Gallus gallus VWFA domain-containing protein (ITGA11) [A0A3Q2U0P8]

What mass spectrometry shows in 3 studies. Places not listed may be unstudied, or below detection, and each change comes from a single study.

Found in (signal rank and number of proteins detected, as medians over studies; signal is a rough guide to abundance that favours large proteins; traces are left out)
  embryonic fibroblasts	no. 570 of 2300 (1 study)

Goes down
  chondrogenic micromass cultures from chicken embryonic limb bud chondroprogenitor cells; day 15 vs day 1 of chondrogenic culture: 1.6-fold (n=3)

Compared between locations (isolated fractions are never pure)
  Gallus gallus embryo cells; migrasomes (collagen) vs cell body: 2.1-fold higher (n=3)